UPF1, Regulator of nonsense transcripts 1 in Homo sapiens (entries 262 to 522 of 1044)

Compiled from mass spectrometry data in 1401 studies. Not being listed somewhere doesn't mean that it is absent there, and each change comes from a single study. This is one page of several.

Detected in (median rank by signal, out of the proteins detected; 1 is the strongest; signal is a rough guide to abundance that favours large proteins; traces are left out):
cartilage chondrocytes	no. 520 of 3100 (1 study)
MDA-MB-231 cells	no. 620 of 4300 (38 studies, middle half 430 to 1100)
HepAD38 cells	no. 620 of 4400 (1 study)
CHME3 cells	no. 580 of 3800 (1 study)
A549 cells (Homo sapiens with Human adenovirus C serotype 5)	no. 710 of 5600 (1 study)
tumor	no. 750 of 6200 (1 study)
MOLM-13 cells	no. 660 of 4800 (4 studies, 490 to 1200)
OCI-AML3 cells	no. 620 of 4300 (3 studies, 410 to 1500)
astrocytes	no. 600 of 4000 (3 studies, 600 to 1100)
MV4-11 cells	no. 760 of 6300 (6 studies, 270 to 1000)
HAP1 cells	no. 800 of 7000 (12 studies, middle half 540 to 1200)
dental pulp stem cells	no. 630 of 4400 (1 study)
ARPE-19 cells	no. 780 of 6600 (2 studies, 450 to 1100)
DLD-1 cells	no. 590 of 3800 (9 studies, middle half 550 to 1000)
SeAx cells	no. 570 of 3500 (1 study)
trophectoderm stem cells	no. 530 of 3000 (1 study)
T-ALL cells	no. 670 of 4800 (2 studies, 570 to 770)
cancer-associated fibroblasts	no. 800 of 6700 (2 studies, 580 to 1000)
LP-1 cells	no. 880 of 8100 (1 study)
dentate gyrus	no. 680 of 4900 (1 study)
iPSC-derived astrocytes (Homo sapiens with JC polyomavirus)	no. 850 of 7600 (1 study)
A-498 cells	no. 720 of 5300 (2 studies, 630 to 800)
LNCaP-abl cells	no. 430 of 1900 (1 study)
Flp-In 293 cells	no. 860 of 7700 (1 study)
PC-3 and PC-3M cells	no. 510 of 2600 (1 study)
hepatic stellate cells	no. 790 of 6400 (1 study)
NB4 cells	no. 690 of 4900 (2 studies, 510 to 880)
internal thoracic artery endothelial cells	no. 540 of 3000 (1 study)
kidney tubules	no. 700 of 5000 (1 study)
MIA PaCa-2 cells	no. 710 of 5100 (13 studies, middle half 520 to 920)
prefrontal cortex	no. 920 of 8500 (1 study)
MKL-1 cells (Homo sapiens with Merkel cell polyomavirus)	no. 620 of 3900 (1 study)
pericytes (Homo sapiens with Severe acute respiratory syndrome coronavirus 2)	no. 800 of 6500 (1 study)
ERα-CALUX cells	no. 690 of 4700 (1 study)
memory T cells	no. 740 of 5500 (1 study)
RPTEC/TERT1 cells	no. 580 of 3300 (2 studies, 520 to 640)
skin fibroblasts	no. 640 of 4100 (9 studies, middle half 580 to 810)
OPM-2 cells	no. 910 of 8100 (1 study)
SaOS-2 cells	no. 740 of 5400 (2 studies, 430 to 1100)
midbrain organoids	no. 670 of 4400 (2 studies, 480 to 850)
H9 embryonic stem cells	no. 680 of 4600 (1 study)
brain microvascular endothelial cells	no. 710 of 4900 (5 studies, 570 to 760)
pancreatic neuroendocrine neoplasm	no. 850 of 7000 (1 study)
T-REx-293 cells	no. 860 of 7100 (2 studies, 490 to 1200)
A549 cells (Homo sapiens with Influenza A virus)	no. 860 of 7100 (4 studies, 730 to 1400)
Mast97 cells	no. 950 of 8700 (1 study)
MCF7-TR cells	no. 360 of 1300 (1 study)
valve interstitial cells	no. 890 of 7600 (1 study)
HMy2.C1R cells	no. 900 of 7700 (1 study)
naive T cells	no. 760 of 5400 (1 study)
bronchial epithelial cells (Homo sapiens with Severe acute respiratory syndrome-related coronavirus)	no. 760 of 5400 (1 study)
HEK293 cells	no. 770 of 5500 (52 studies, middle half 480 to 1000)
medulloblastoma	no. 910 of 7700 (2 studies, 740 to 1100)
OCI cells	no. 560 of 2900 (1 study)
bone marrow-derived mesenchymal stromal cells	no. 270 of 650 (1 study)
SK-OV-3 cells	no. 700 of 4400 (4 studies, 420 to 800)
peripheral blood leukocytes	no. 670 of 4100 (1 study)
NB1 cells	no. 960 of 8300 (2 studies, 480 to 1500)
2102Ep cells	no. 600 of 3200 (1 study)
Huh1 cells	no. 810 of 5900 (2 studies, 370 to 1300)
ovarian tumor	no. 910 of 7300 (3 studies, 640 to 2300)
NCH82 cells	no. 540 of 2600 (1 study)
bronchial epithelial cells (Homo sapiens with Severe acute respiratory syndrome coronavirus 2)	no. 780 of 5400 (1 study)
ChiPS4 cells	no. 660 of 3900 (1 study)
peripheral blood leukemia cells	no. 810 of 5600 (3 studies, 790 to 960)
AsPC-1 cells	no. 680 of 4000 (3 studies, 680 to 770)
ovarian carcinoma	no. 720 of 4400 (1 study)
MO3.13 cells	no. 480 of 2000 (3 studies, 320 to 770)
Jurkat cells	no. 810 of 5600 (19 studies, middle half 470 to 870)
LM3 cells	no. 790 of 5300 (1 study)
induced regulatory T cells	no. 640 of 3500 (1 study)
mesenchymal stem cells	no. 750 of 4800 (4 studies, 470 to 1900)
HPNE cells	no. 760 of 4900 (1 study)
WM-266-4 cells	no. 540 of 2500 (1 study)
SiHa cells (Homo sapiens with Human papillomavirus type 16)	no. 680 of 3900 (1 study)
aortic smooth muscle cells	no. 790 of 5300 (1 study)
KCNR cells	no. 1000 of 8700 (1 study)
MEG-01 cells	no. 940 of 7300 (2 studies, 870 to 1000)
hippocampal graft (Homo sapiens with Mus musculus)	no. 960 of 7600 (1 study)
iPSC-derived myoblasts	no. 840 of 5700 (1 study)
cerebral organoids	no. 840 of 5700 (8 studies, middle half 700 to 1200)
LGG275 astrocytoma cells	no. 810 of 5300 (1 study)
trophectoderm-like cells	no. 1000 of 8600 (1 study)
JeKo-1 cells	no. 820 of 5500 (1 study)
acute myeloid leukemia cells	no. 730 of 4300 (1 study)
NCI-H1975 cells	no. 830 of 5500 (2 studies, 480 to 1200)
NCI-H838 cells	no. 630 of 3100 (1 study)
AML blasts	no. 850 of 5800 (2 studies, 740 to 960)
AC16 cells	no. 900 of 6500 (2 studies, 790 to 1000)
synovial fibroblasts	no. 870 of 6000 (1 study)
intestine	no. 570 of 2600 (1 study)
OE33 cells	no. 760 of 4600 (2 studies, 370 to 1200)
meibomian gland carcinoma cells	no. 690 of 3800 (1 study)
KM12C cells	no. 930 of 6800 (1 study)
iPSC-derived podocytes	no. 660 of 3400 (1 study)
cortical plate	no. 580 of 2600 (1 study)
ES-2 cells	no. 800 of 4800 (1 study)
HEK293 Flp-In cells	no. 1100 of 8400 (1 study)
PL45 cells	no. 580 of 2500 (1 study)
ventricular zone	no. 590 of 2600 (1 study)
CaOV3 cells	no. 830 of 5000 (1 study)
neuroepithelial stem cells	no. 660 of 3200 (1 study)
Calu-3 cells (Homo sapiens with Severe acute respiratory syndrome coronavirus 2)	no. 1000 of 7400 (4 studies, 490 to 1700)
umbilical vein endothelial cells	no. 860 of 5400 (5 studies, 620 to 1800)
pancreatic cancer cells	no. 930 of 6300 (3 studies, 890 to 1800)
nasal epithelium ALI culture (Homo sapiens with Severe acute respiratory syndrome coronavirus 2)	no. 770 of 4300 (1 study)
iPSC-derived cortical neurons	no. 870 of 5500 (2 studies, 480 to 1300)
bone marrow plasma cells	no. 830 of 4900 (2 studies, 500 to 1100)
SK-N-SH cells	no. 680 of 3300 (1 study)
nasal epithelium ALI culture	no. 780 of 4300 (1 study)
A549 cells (Homo sapiens with Severe acute respiratory syndrome coronavirus 2)	no. 750 of 4100 (4 studies, 540 to 1300)
EGI-1 cells	no. 900 of 5800 (1 study)
glioma stem cells	no. 1000 of 7000 (3 studies, 850 to 1100)
SU-DIPGXIII cells	no. 610 of 2600 (1 study)
cholangiocytes	no. 1000 of 7500 (1 study)
Caco-2 cells	no. 830 of 4900 (6 studies, 430 to 1900)
U-87 MG cells	no. 1000 of 7400 (3 studies, 450 to 1500)
synovial membrane	no. 1000 of 7000 (1 study)
A431 cells	no. 940 of 6200 (4 studies, 600 to 1200)
SH-SY5Y cells	no. 1000 of 7100 (16 studies, middle half 750 to 1200)
craniopharyngioma	no. 720 of 3600 (1 study)
U2OS cells	no. 850 of 5000 (19 studies, middle half 510 to 1100)
iPSC-derived microglia	no. 990 of 6700 (2 studies, 650 to 1300)
trophoblast stem cells	no. 870 of 5200 (2 studies, 370 to 1400)
myospheres	no. 600 of 2500 (1 study)
Capan-2 cells	no. 590 of 2400 (3 studies, 450 to 800)
H226 cells	no. 680 of 3100 (1 study)
endometrium	no. 760 of 4000 (1 study)
Merkel cell carcinoma xenograft tumor (Homo sapiens with Mus musculus)	no. 1300 of 11000 (1 study)
ACHN cells	no. 720 of 3400 (1 study)
medulloblastoma tumor	no. 1100 of 8300 (1 study)
Caki-2 cells	no. 700 of 3300 (1 study)
DU145 cells	no. 970 of 6200 (2 studies, 760 to 1200)
NCI-H23 cells	no. 910 of 5400 (2 studies, 600 to 1200)
brainstem organoids	no. 680 of 3000 (1 study)
N/TERT-1 keratinocytes	no. 1000 of 6900 (1 study)
myoblasts (Homo sapiens with Zika virus)	no. 710 of 3300 (1 study)
SK-N-SH cells (Homo sapiens with West Nile virus)	no. 700 of 3200 (1 study)
Ishikawa cells	no. 910 of 5400 (2 studies, 550 to 1300)
KM12SM cells	no. 1000 of 6700 (1 study)
RPE1 cells	no. 680 of 3000 (5 studies, 460 to 1700)
SEM cells	no. 1100 of 8100 (1 study)
gingival fibroblasts (Homo sapiens with Human alphaherpesvirus 1)	no. 900 of 5200 (1 study)
SGBS preadipocytes	no. 640 of 2600 (1 study)
MKN cells	no. 590 of 2200 (1 study)
heart left ventricle	no. 1000 of 6800 (2 studies, 750 to 1300)
NIH:OVCAR-3 cells	no. 880 of 4900 (1 study)
HPAF-II cells	no. 650 of 2700 (3 studies, 640 to 850)
neuroblastoma cells	no. 650 of 2700 (2 studies, 570 to 740)
A549 cells	no. 990 of 6300 (28 studies, middle half 730 to 1400)
CD8+ CAR-T cells	no. 1000 of 6400 (1 study)
MM.1S cells	no. 950 of 5600 (8 studies, middle half 670 to 1100)
peripheral blood AML blasts	no. 940 of 5500 (1 study)
NT2 cells	no. 990 of 6100 (2 studies, 860 to 1100)
iris	no. 670 of 2800 (1 study)
451Lu cells	no. 800 of 4000 (1 study)
choroid plexus organoids	no. 1000 of 6300 (1 study)
RMG-1 cells	no. 640 of 2500 (1 study)
HPAC cells	no. 630 of 2400 (3 studies, 410 to 1000)
RD cells	no. 1100 of 7700 (2 studies, 1000 to 1200)
RCC4 cells	no. 1000 of 6300 (1 study)
dermal lymphatic endothelial cells	no. 870 of 4600 (1 study)
brain endothelial cells	no. 1200 of 8500 (1 study)
pancreatic islets	no. 880 of 4700 (3 studies, 580 to 1400)
enteroids	no. 1000 of 6300 (1 study)
colorectal tumor	no. 820 of 4000 (5 studies, 360 to 950)
SUP-T1 cells	no. 670 of 2700 (2 studies, 360 to 980)
prostate cancer organoids	no. 1100 of 7100 (1 study)
HepG2 cells	no. 990 of 5800 (21 studies, middle half 690 to 1400)
OVCAR-8 cells	no. 1000 of 6000 (3 studies, 530 to 1600)
LPS141 cells	no. 1200 of 8200 (1 study)
differentiated neurons	no. 740 of 3200 (1 study)
RPMI-8226 cells	no. 1000 of 6200 (2 studies, 640 to 1400)
CD4+ T cells	no. 940 of 5200 (4 studies, 550 to 1000)
prostate cancer cells	no. 890 of 4500 (4 studies, 730 to 1200)
honeycomb cyst airway	no. 780 of 3500 (1 study)
ABC-1 cells	no. 760 of 3300 (1 study)
tonsil	no. 940 of 5000 (1 study)
Calu-3 cells	no. 1100 of 7400 (2 studies, 660 to 1600)
SUIT-2 cells	no. 640 of 2300 (2 studies, 480 to 790)
HT-1080 cells	no. 940 of 5000 (5 studies, 500 to 1100)
bronchial epithelial cells	no. 810 of 3700 (3 studies, 770 to 830)
SK-N-SH cells (Homo sapiens with Japanese encephalitis virus)	no. 750 of 3200 (1 study)
LS174T cells	no. 920 of 4700 (2 studies, 490 to 1300)
KGN cells	no. 850 of 4100 (3 studies, 390 to 1300)
neural stem cell spheroids	no. 690 of 2600 (1 study)
colorectal cancer organoids	no. 1100 of 6200 (3 studies, 320 to 1100)
HSMM-C3 cells	no. 860 of 4100 (1 study)
iPSC-derived astrocytes	no. 1100 of 6800 (4 studies, 1000 to 2400)
Caki-1 cells	no. 710 of 2800 (2 studies, 630 to 780)
HD-MB03 cells	no. 890 of 4300 (2 studies, 650 to 1100)
RD cells (Homo sapiens with Enterovirus A71)	no. 690 of 2600 (1 study)
breast cell lines	no. 660 of 2300 (1 study)
HUVEC	no. 1100 of 6000 (7 studies, 480 to 1800)
MNT-1 cells	no. 1000 of 5800 (2 studies, 910 to 1200)
H1299 cells	no. 1200 of 7300 (3 studies, 770 to 1400)
glioblastoma cells	no. 1100 of 6400 (5 studies, 290 to 2300)
lung endothelial cells	no. 1300 of 8500 (1 study)
AGS cells	no. 990 of 5300 (3 studies, 810 to 1100)
myoblasts	no. 710 of 2700 (2 studies)
colon	no. 900 of 4400 (7 studies, 300 to 1800)
epidermis of skin equivalent	no. 830 of 3700 (1 study)
HCA2 fibroblasts	no. 610 of 2000 (1 study)
IGROV1 cells	no. 990 of 5200 (1 study)
A2780 cells	no. 1100 of 6100 (4 studies, 1000 to 1200)
kidney endothelial cells	no. 1300 of 8500 (1 study)
BLM cells	no. 1200 of 7700 (1 study)
aortic endothelial cells	no. 1100 of 6100 (2 studies, 920 to 1200)
CD34+ bone marrow cells	no. 880 of 4100 (1 study)
H292 cells	no. 570 of 1700 (1 study)
SK-BR-3 cells	no. 1000 of 5600 (3 studies, 370 to 1500)
iPSC-derived neurons	no. 1100 of 6800 (6 studies, 720 to 2200)
HEK293T cells (Homo sapiens with Severe acute respiratory syndrome coronavirus 2)	no. 1000 of 5200 (1 study)
macrophages	no. 840 of 3600 (2 studies, 750 to 920)
induced neurons	no. 1100 of 5900 (5 studies, 640 to 1300)
blood outgrowth endothelial cells	no. 1300 of 8300 (1 study)
BeWo b30 cells	no. 890 of 4000 (1 study)
lung tumor	no. 960 of 4700 (5 studies, 350 to 3000)
endothelial colony forming cells	no. 1300 of 8300 (1 study)
liver endothelial cells	no. 1300 of 8400 (1 study)
skeletal muscle myotubes	no. 830 of 3400 (2 studies, 360 to 1300)
hematopoietic stem cells	no. 830 of 3500 (1 study)
low-density neutrophils	no. 810 of 3200 (1 study)
iPSC-derived cardiomyocyte differentiation culture	no. 940 of 4400 (1 study)
neural stem cells	no. 1300 of 8400 (2 studies, 1200 to 1400)
skin tumor	no. 1200 of 6500 (1 study)
foreskin fibroblasts	no. 790 of 3000 (3 studies, 520 to 1200)
ACH-3P cells	no. 730 of 2600 (1 study)
Expi293F cells	no. 840 of 3400 (1 study)
soleus muscle	no. 990 of 4700 (2 studies, 650 to 1300)
adrenal gland	no. 1100 of 6300 (3 studies, 740 to 1500)
colorectal adenoma	no. 1000 of 5200 (2 studies, 980 to 1100)
MKN45 cells	no. 710 of 2400 (1 study)
skin organoid epidermis	no. 1200 of 7100 (1 study)
iPSC-derived cardioids	no. 980 of 4600 (1 study)
Panc-1 cells	no. 1100 of 5600 (8 studies, middle half 850 to 1300)
Purkinje cells	no. 850 of 3400 (1 study)
melanoma	no. 1300 of 7300 (3 studies, 820 to 2000)
breast tumor	no. 940 of 4100 (7 studies, 600 to 1700)
adipocytes	no. 900 of 3700 (2 studies, 360 to 1400)
dermal fibroblasts	no. 1100 of 5300 (10 studies, middle half 710 to 1300)
cardiac endothelial cells	no. 1400 of 8400 (1 study)
MCF10A cells	no. 990 of 4500 (10 studies, middle half 640 to 1300)
telencephalic organoids	no. 1100 of 5900 (1 study)
oral squamous cell carcinoma	no. 1000 of 4600 (1 study)
keratinocytes	no. 940 of 4100 (6 studies, 200 to 1700)
BE(2)-C cells	no. 1100 of 5400 (2 studies, 910 to 1300)
colon cancer cells	no. 1200 of 6100 (1 study)
SK-MEL-147 cells	no. 1300 of 8000 (1 study)
JHOC-5 cells	no. 1200 of 6900 (2 studies, 1000 to 1400)
SK-MEL-2 cells	no. 1300 of 8000 (1 study)
liver spheroids	no. 1200 of 5900 (1 study)
LUHMES cells	no. 1000 of 4700 (2 studies, 930 to 1100)
DAOY cells	no. 1200 of 5900 (2 studies, 1100 to 1200)
BT40 cells	no. 1000 of 4600 (1 study)
pancreatic ductal adenocarcinoma xenograft (Homo sapiens with Mus musculus)	no. 810 of 2800 (1 study)
THP-1 macrophages	no. 1100 of 4800 (8 studies, middle half 640 to 1400)
H441 cells	no. 1300 of 7600 (3 studies, 1100 to 1400)
bone marrow leukemic blasts	no. 720 of 2200 (1 study)
pancreatic tumor	no. 1100 of 5100 (4 studies, 800 to 1400)
SK-MEL-239 cells	no. 1100 of 4700 (1 study)